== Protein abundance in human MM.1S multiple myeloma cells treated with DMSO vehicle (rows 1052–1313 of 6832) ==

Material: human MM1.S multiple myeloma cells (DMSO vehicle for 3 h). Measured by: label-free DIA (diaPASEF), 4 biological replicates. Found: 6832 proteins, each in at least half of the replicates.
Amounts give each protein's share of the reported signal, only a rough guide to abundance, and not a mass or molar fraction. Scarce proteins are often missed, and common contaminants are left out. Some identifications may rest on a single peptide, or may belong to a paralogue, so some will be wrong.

Rank,Gene,Description,Amount (%)
1052,AIFM1,"Apoptosis-inducing factor 1, mitochondrial",0.02
1053,RBM4,RNA-binding protein 4,0.02
1054,TCERG1,Transcription elongation regulator 1,0.02
1055,TREX1,Three-prime repair exonuclease 1,0.02
1056,TIA1,Cytotoxic granule associated RNA binding protein TIA1,0.02
1057,UBE2E1,Ubiquitin-conjugating enzyme E2 E1,0.02
1058,RANBP3,Ran-binding protein 3,0.02
1059,MGST2,Microsomal glutathione S-transferase 2,0.02
1060,TNPO1,Transportin-1,0.02
1061,PDHB,"Pyruvate dehydrogenase E1 component subunit beta, mitochondrial",0.02
1062,DNM1L,Dynamin-1-like protein,0.02
1063,EIF3D,Eukaryotic translation initiation factor 3 subunit D,0.02
1064,SEPTIN1,Septin-1,0.02
1065,MTCH2,Mitochondrial carrier homolog 2,0.02
1066,REEP5,Receptor expression-enhancing protein 5,0.02
1067,PABPN1,Polyadenylate-binding protein 2,0.02
1068,DARS2,"Aspartate--tRNA ligase, mitochondrial",0.02
1069,PPIH,Peptidyl-prolyl cis-trans isomerase H,0.02
1070,LSM12,Protein LSM12,0.02
1071,SEPTIN6,Septin-6,0.02
1072,SELPLG,P-selectin glycoprotein ligand 1,0.019
1073,DAD1,Dolichyl-diphosphooligosaccharide--protein glycosyltransferase subunit DAD1,0.019
1074,NDUFA2,NADH dehydrogenase [ubiquinone] 1 alpha subcomplex subunit 2,0.019
1075,TXNDC12,Thioredoxin domain-containing protein 12,0.019
1076,HSPA6,Heat shock 70 kDa protein 6,0.019
1077,CSRP1,Cysteine and glycine-rich protein 1,0.019
1078,CYB5B,Cytochrome b5 type B,0.019
1079,LSM7,U6 snRNA-associated Sm-like protein LSm7,0.019
1080,TFG,Protein TFG,0.019
1081,HSP90AB4P,Putative heat shock protein HSP 90-beta 4,0.019
1082,VPS26A,Vacuolar protein sorting-associated protein 26A,0.019
1083,GPATCH1,G patch domain-containing protein 1,0.019
1084,EIF4G2,Eukaryotic translation initiation factor 4 gamma 2,0.019
1085,SEC61A1,Protein transport protein Sec61 subunit alpha isoform 1,0.019
1086,BLOC1S4,Biogenesis of lysosome-related organelles complex 1 subunit 4,0.019
1087,TCEA1,Transcription elongation factor A protein 1,0.019
1088,TAPBP,Tapasin,0.019
1089,SAMHD1,Deoxynucleoside triphosphate triphosphohydrolase SAMHD1,0.019
1090,DLST,"Dihydrolipoyllysine-residue succinyltransferase component of 2-oxoglutarate dehydrogenase complex, mitochondrial",0.019
1091,EIF1,Eukaryotic translation initiation factor 1,0.019
1092,NAXE,NAD(P)H-hydrate epimerase,0.019
1093,CRIP1,Cysteine-rich protein 1,0.019
1094,UROD,Uroporphyrinogen decarboxylase,0.019
1095,DKC1,H/ACA ribonucleoprotein complex subunit DKC1,0.019
1096,RANGAP1,Ran GTPase-activating protein 1,0.019
1097,CUTA,Protein CutA,0.019
1098,PQBP1,Polyglutamine-binding protein 1,0.019
1099,FAH,Fumarylacetoacetase,0.019
1100,MRPL13,Large ribosomal subunit protein uL13m,0.019
1101,SMC3,Structural maintenance of chromosomes protein 3,0.019
1102,PDCD6,Programmed cell death protein 6,0.019
1103,EIF2A,Eukaryotic translation initiation factor 2A,0.019
1104,RFC4,Replication factor C subunit 4,0.019
1105,CPNE3,Copine-3,0.019
1106,SEC11A,Signal peptidase complex catalytic subunit SEC11A,0.019
1107,MRPL45,Large ribosomal subunit protein mL45,0.019
1108,CNP,"2',3'-cyclic-nucleotide 3'-phosphodiesterase",0.019
1109,COPB1,Coatomer subunit beta,0.019
1110,DERL1,Derlin-1,0.019
1111,AIP,AH receptor-interacting protein,0.019
1112,MSI2,RNA-binding protein Musashi homolog 2,0.019
1113,PYCR1,"Pyrroline-5-carboxylate reductase 1, mitochondrial",0.019
1114,ERAP1,Endoplasmic reticulum aminopeptidase 1,0.018
1115,PGM2,Phosphopentomutase,0.018
1116,STX7,Syntaxin-7,0.018
1117,CTSC,Dipeptidyl peptidase 1,0.018
1118,SQSTM1,Sequestosome-1,0.018
1119,TTN,Titin,0.018
1120,PGRMC1,Membrane-associated progesterone receptor component 1,0.018
1121,ELOA3CP,,0.018
1122,PCYT1A,Choline-phosphate cytidylyltransferase A,0.018
1123,ATP6V0D1,V-type proton ATPase subunit d 1,0.018
1124,SARS1,"Serine--tRNA ligase, cytoplasmic",0.018
1125,SDC1,Syndecan-1,0.018
1126,MRPL17,Large ribosomal subunit protein bL17m,0.018
1127,GFPT2,Glutamine--fructose-6-phosphate aminotransferase [isomerizing] 2,0.018
1128,NAPA,Alpha-soluble NSF attachment protein,0.018
1129,TWF1,Twinfilin-1,0.018
1130,ATOX1,Copper transport protein ATOX1,0.018
1131,MRTO4,mRNA turnover protein 4 homolog,0.018
1132,TKFC,Triokinase/FMN cyclase,0.018
1133,CBFB,Core-binding factor subunit beta,0.018
1134,ALYREF,THO complex subunit 4,0.018
1135,IARS2,"Isoleucine--tRNA ligase, mitochondrial",0.018
1136,CPNE1,Copine-1,0.018
1137,UBE2E2,Ubiquitin-conjugating enzyme E2 E2,0.018
1138,SEC22B,Vesicle-trafficking protein SEC22b,0.018
1139,BCKDHB,"2-oxoisovalerate dehydrogenase subunit beta, mitochondrial",0.018
1140,PRKD3,Serine/threonine-protein kinase D3,0.018
1141,MAGOHB,Protein mago nashi homolog 2,0.018
1142,DNAJC8,DnaJ homolog subfamily C member 8,0.018
1143,PGK2,Phosphoglycerate kinase 2,0.018
1144,SNX3,Sorting nexin-3,0.018
1145,NPLOC4,Nuclear protein localization protein 4 homolog,0.018
1146,STT3B,Dolichyl-diphosphooligosaccharide--protein glycosyltransferase subunit STT3B,0.018
1147,NDUFV1,"NADH dehydrogenase [ubiquinone] flavoprotein 1, mitochondrial",0.018
1148,ACIN1,Apoptotic chromatin condensation inducer in the nucleus,0.018
1149,AFG3L2,Mitochondrial inner membrane m-AAA protease component AFG3L2,0.018
1150,NMT1,Glycylpeptide N-tetradecanoyltransferase 1,0.018
1151,GLOD4,Glyoxalase domain-containing protein 4,0.018
1152,ZC3HAV1,Zinc finger CCCH-type antiviral protein 1,0.018
1153,VTA1,Vacuolar protein sorting-associated protein VTA1 homolog,0.018
1154,RBM39,RNA-binding protein 39,0.018
1155,CLPX,"ATP-dependent clpX-like chaperone, mitochondrial",0.018
1156,NUBP2,Cytosolic Fe-S cluster assembly factor NUBP2,0.018
1157,DDX18,ATP-dependent RNA helicase DDX18,0.017
1158,MRPL58,Large ribosomal subunit protein mL62,0.017
1159,FIP1L1,Pre-mRNA 3'-end-processing factor FIP1,0.017
1160,GPX4,Phospholipid hydroperoxide glutathione peroxidase GPX4,0.017
1161,ECPAS,Proteasome adapter and scaffold protein ECM29,0.017
1162,ACTB,"Actin, cytoplasmic 1",0.017
1163,AHNAK,Neuroblast differentiation-associated protein AHNAK,0.017
1164,NECAP2,Adaptin ear-binding coat-associated protein 2,0.017
1165,CSDE1,Cold shock domain-containing protein E1,0.017
1166,SNX1,Sorting nexin-1,0.017
1167,SDF2L1,Stromal cell-derived factor 2-like protein 1,0.017
1168,PPP5C,Serine/threonine-protein phosphatase 5,0.017
1169,CRKL,Crk-like protein,0.017
1170,NEU1,Sialidase-1,0.017
1171,SNRPC,U1 small nuclear ribonucleoprotein C,0.017
1172,SLC30A1,Proton-coupled zinc antiporter SLC30A1,0.017
1173,RO60,RNA-binding protein RO60,0.017
1174,NDUFS7,"NADH dehydrogenase [ubiquinone] iron-sulfur protein 7, mitochondrial",0.017
1175,MAPK1,Mitogen-activated protein kinase 1,0.017
1176,PDCD10,Programmed cell death protein 10,0.017
1177,SART3,"Spliceosome associated factor 3, U4/U6 recycling protein",0.017
1178,GNAS,Guanine nucleotide-binding protein G(s) subunit alpha isoforms short,0.017
1179,SASH3,SAM and SH3 domain-containing protein 3,0.017
1180,GFPT1,Glutamine--fructose-6-phosphate aminotransferase [isomerizing] 1,0.017
1181,TOMM70,Mitochondrial import receptor subunit TOM70,0.017
1182,ACAT2,"Acetyl-CoA acetyltransferase, cytosolic",0.017
1183,MCCC1,"Methylcrotonoyl-CoA carboxylase subunit alpha, mitochondrial",0.017
1184,SLC44A1,Choline transporter-like protein 1,0.017
1185,ACTR1A,Alpha-centractin,0.017
1186,PRPF40A,Pre-mRNA-processing factor 40 homolog A,0.017
1187,SLC25A20,Mitochondrial carnitine/acylcarnitine carrier protein,0.017
1188,BCKDHA,"2-oxoisovalerate dehydrogenase subunit alpha, mitochondrial",0.017
1189,IDH3G,"Isocitrate dehydrogenase [NAD] subunit gamma, mitochondrial",0.017
1190,MRPL49,Large ribosomal subunit protein mL49,0.017
1191,GRWD1,Glutamate-rich WD repeat-containing protein 1,0.017
1192,BICD2,Protein bicaudal D homolog 2,0.017
1193,NDUFB1,NADH dehydrogenase [ubiquinone] 1 beta subcomplex subunit 1,0.017
1194,PALM2AKAP2,PALM2-AKAP2 fusion protein,0.017
1195,SF3B6,Splicing factor 3B subunit 6,0.017
1196,CBX5,Chromobox protein homolog 5,0.017
1197,IFI16,Gamma-interferon-inducible protein 16,0.017
1198,SMC4,Structural maintenance of chromosomes protein 4,0.017
1199,PPIG,Peptidyl-prolyl cis-trans isomerase G,0.017
1200,TUBG1,Tubulin gamma-1 chain,0.017
1201,SURF4,Surfeit locus protein 4,0.017
1202,SAMM50,Sorting and assembly machinery component 50 homolog,0.017
1203,COPS3,COP9 signalosome complex subunit 3,0.017
1204,GRK2,Beta-adrenergic receptor kinase 1,0.017
1205,DNAJA2,DnaJ homolog subfamily A member 2,0.017
1206,GLB1,Beta-galactosidase,0.017
1207,PGM3,Phosphoacetylglucosamine mutase,0.017
1208,ZRANB2,Zinc finger Ran-binding domain-containing protein 2,0.017
1209,TOMM22,Mitochondrial import receptor subunit TOM22 homolog,0.017
1210,AP1M1,AP-1 complex subunit mu-1,0.017
1211,RAB14,Ras-related protein Rab-14,0.017
1212,PGLS,6-phosphogluconolactonase,0.017
1213,GAR1,H/ACA ribonucleoprotein complex subunit 1,0.017
1214,GUK1,Guanylate kinase,0.017
1215,GRSF1,G-rich sequence factor 1,0.017
1216,OXCT1,"Succinyl-CoA:3-ketoacid coenzyme A transferase 1, mitochondrial",0.017
1217,PSMG1,Proteasome assembly chaperone 1,0.016
1218,IQGAP1,Ras GTPase-activating-like protein IQGAP1,0.016
1219,TES,Testin,0.016
1220,MTA2,Metastasis-associated protein MTA2,0.016
1221,GALK1,Galactokinase,0.016
1222,ARF5,ADP-ribosylation factor 5,0.016
1223,NCAPH,Condensin complex subunit 2,0.016
1224,IGF2R,Cation-independent mannose-6-phosphate receptor,0.016
1225,CKAP5,Cytoskeleton-associated protein 5,0.016
1226,SMC1A,Structural maintenance of chromosomes protein 1A,0.016
1227,DDX19B,ATP-dependent RNA helicase DDX19B,0.016
1228,ACAD9,"Complex I assembly factor ACAD9, mitochondrial",0.016
1229,SMARCC1,SWI/SNF complex subunit SMARCC1,0.016
1230,PMPCA,Mitochondrial-processing peptidase subunit alpha,0.016
1231,ZMPSTE24,CAAX prenyl protease 1 homolog,0.016
1232,DDX21,Nucleolar RNA helicase 2,0.016
1233,IGLL1,Immunoglobulin lambda-like polypeptide 1,0.016
1234,DNAJC3,DnaJ homolog subfamily C member 3,0.016
1235,PSMB9,Proteasome subunit beta type-9,0.016
1236,RANBP2,E3 SUMO-protein ligase RanBP2,0.016
1237,COPS8,COP9 signalosome complex subunit 8,0.016
1238,UBXN1,UBX domain-containing protein 1,0.016
1239,POLDIP2,Polymerase delta-interacting protein 2,0.016
1240,RAB6A,Ras-related protein Rab-6A,0.016
1241,SUMF2,Inactive C-alpha-formylglycine-generating enzyme 2,0.016
1242,CSTF2T,Cleavage stimulation factor subunit 2 tau variant,0.016
1243,RABL6,Rab-like protein 6,0.016
1244,EDC4,Enhancer of mRNA-decapping protein 4,0.016
1245,NUP62,Nuclear pore glycoprotein p62,0.016
1246,NIT2,Omega-amidase NIT2,0.016
1247,BLM,RecQ-like DNA helicase BLM,0.016
1248,ELMO1,Engulfment and cell motility protein 1,0.016
1249,LGALS3,Galectin-3,0.016
1250,SCYL1,N-terminal kinase-like protein,0.016
1251,NHP2,H/ACA ribonucleoprotein complex subunit 2,0.016
1252,M6PR,Cation-dependent mannose-6-phosphate receptor,0.016
1253,PSMB3,Proteasome subunit beta type-3,0.016
1254,COPS4,COP9 signalosome complex subunit 4,0.016
1255,PFDN5,Prefoldin subunit 5,0.016
1256,NRAS,GTPase NRas,0.016
1257,RABIF,Guanine nucleotide exchange factor MSS4,0.016
1258,HSD17B12,Very-long-chain 3-oxoacyl-CoA reductase,0.016
1259,GCN1,Stalled ribosome sensor GCN1,0.016
1260,PCP4,Calmodulin regulator protein PCP4,0.016
1261,POR,NADPH--cytochrome P450 reductase,0.015
1262,TRMT10C,tRNA methyltransferase 10 homolog C,0.015
1263,ISOC1,Isochorismatase domain-containing protein 1,0.015
1264,FLII,Protein flightless-1 homolog,0.015
1265,CREBZF,CREB/ATF bZIP transcription factor,0.015
1266,MSH6,DNA mismatch repair protein Msh6,0.015
1267,PRPS2,Ribose-phosphate pyrophosphokinase 2,0.015
1268,PSMC6,26S proteasome regulatory subunit 10B,0.015
1269,NOMO2,BOS complex subunit NOMO2,0.015
1270,CIR1,Corepressor interacting with RBPJ 1,0.015
1271,TRAV12-3,T cell receptor alpha variable 12-3,0.015
1272,ADSL,Adenylosuccinate lyase,0.015
1273,MRPL41,Large ribosomal subunit protein mL41,0.015
1274,LSM6,U6 snRNA-associated Sm-like protein LSm6,0.015
1275,THYN1,Thymocyte nuclear protein 1,0.015
1276,RPL39/RPL39P5,Large ribosomal subunit protein eL39,0.015
1277,SERPINB6,Serpin B6,0.015
1278,DECR1,"2,4-dienoyl-CoA reductase [(3E)-enoyl-CoA-producing], mitochondrial",0.015
1279,NOP58,Nucleolar protein 58,0.015
1280,GNA13,Guanine nucleotide-binding protein subunit alpha-13,0.015
1281,RBM12,RNA-binding protein 12,0.015
1282,PSMD9,26S proteasome non-ATPase regulatory subunit 9,0.015
1283,AP2A1,AP-2 complex subunit alpha-1,0.015
1284,EPHX1,Epoxide hydrolase 1,0.015
1285,HK2,Hexokinase-2,0.015
1286,PPP1R12A,Protein phosphatase 1 regulatory subunit 12A,0.015
1287,GPS1,COP9 signalosome complex subunit 1,0.015
1288,NUP210,Nuclear pore membrane glycoprotein 210,0.015
1289,GALNT2,Polypeptide N-acetylgalactosaminyltransferase 2,0.015
1290,SKIC8,Superkiller complex protein 8,0.015
1291,MRPL19,Large ribosomal subunit protein bL19m,0.015
1292,ATP13A1,Endoplasmic reticulum transmembrane helix translocase,0.015
1293,SRPRB,Signal recognition particle receptor subunit beta,0.015
1294,NBEAL1,Neurobeachin-like protein 1,0.015
1295,YTHDF2,YTH domain-containing family protein 2,0.015
1296,DDX42,ATP-dependent RNA helicase DDX42,0.015
1297,CASP10,Caspase-10,0.015
1298,WDR12,Ribosome biogenesis protein WDR12,0.015
1299,BIN2,Bridging integrator 2,0.015
1300,RTL5,Retrotransposon Gag-like protein 5,0.015
1301,ATG3,Ubiquitin-like-conjugating enzyme ATG3,0.015
1302,ZBP1,Z-DNA-binding protein 1,0.015
1303,APOL2,Apolipoprotein L2,0.015
1304,GSS,Glutathione synthetase,0.015
1305,POTEF,POTE ankyrin domain family member F,0.015
1306,PDCD4,Programmed cell death protein 4,0.015
1307,GFUS,GDP-L-fucose synthase,0.015
1308,SCP2,Sterol carrier protein 2,0.015
1309,RAD50,DNA repair protein RAD50,0.015
1310,CISD2,CDGSH iron-sulfur domain-containing protein 2,0.015
1311,MRPL38,Large ribosomal subunit protein mL38,0.015
1312,NAPB,Beta-soluble NSF attachment protein,0.015
1313,EMG1,Ribosomal RNA small subunit methyltransferase NEP1,0.015